Rattus norvegicus Inhca Inhibitor of carbonic anhydrase

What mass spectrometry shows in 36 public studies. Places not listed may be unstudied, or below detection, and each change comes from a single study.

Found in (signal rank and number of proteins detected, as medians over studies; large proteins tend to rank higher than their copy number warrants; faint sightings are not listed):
  cerebrospinal fluid [#38 of 480 (1 study)]
  blood serum [#54 of 660 (2 studies, 44 to 64)]
  bronchoalveolar lavage fluid [#76 of 470 (1 study)]
  blood plasma [#63 of 230 (3 studies, 30 to 100)]
  urine [#240 of 1900 (1 study)]
  lung [#1100 of 7600 (2 studies, 950 to 1200)]
  prostate [#800 of 3900 (1 study)]
  intestinal fluid [#300 of 480 (1 study)]
  neurointermediate lobe of pituitary [#1300 of 7000 (1 study)]
  submandibular gland [#1100 of 4700 (1 study)]
  heart [#1200 of 4300 (6 studies, 770 to 1400)]
  blood [#700 of 1400 (1 study)]
  heart left ventricle [#1100 of 3000 (4 studies, 460 to 1500)]
  liver [#1300 of 3600 (6 studies, 540 to 1900)]
  cochlea [#990 of 2000 (1 study)]
  trigeminal ganglion [#1800 of 4800 (1 study)]
  kidney [#2300 of 7300 (3 studies, 2300 to 4400)]
  primary hepatocytes [#1300 of 2200 (1 study)]
  skeletal muscle [#1700 of 3400 (1 study)]
  testis [#2700 of 4400 (2 studies, 2000 to 3500)]
  spinal cord [#4100 of 7100 (1 study)]
  frontal cortex [#4000 of 6700 (1 study)]

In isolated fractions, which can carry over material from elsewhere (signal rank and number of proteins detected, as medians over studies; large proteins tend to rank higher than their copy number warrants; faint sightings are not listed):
  blood plasma, depleted of abundant proteins [#82 of 2800 (2 studies, 36 to 130)]
  cultured neuronal cells, culture medium [#230 of 2900 (1 study)]
  primary hepatocytes, culture medium [#120 of 720 (1 study)]
  liver, microsomes [#830 of 5400 (1 study)]

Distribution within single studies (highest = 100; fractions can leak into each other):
  lung 100, skeletal muscle 61, kidney 43, testis 22

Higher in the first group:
  left ventricular myocardium of adult male Sprague-Dawley rats; 4 h after 13.5 min ischemia-reperfusion vs early time point, without preconditioning: 2.2-fold (n=8)
  lung tissue of rats; 3 h after oleic acid vs before treatment: 4-fold (n=3)
  lung tissue of rats; 6 h after oleic acid vs before treatment: 3.7-fold (n=3)
  lung tissue of rats; 24 h after oleic acid vs before treatment: 1.9-fold (n=3)
  spinal cord of adult Sprague-Dawley rats; cryoapplication spinal cord injury site vs intact (15 h): 9.5-fold (n=2)

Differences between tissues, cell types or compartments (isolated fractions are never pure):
  Rattus norvegicus; lung vs kidney: 2.2-fold higher (n=4)
  Rattus norvegicus; testis vs kidney: 1.8-fold lower (n=4)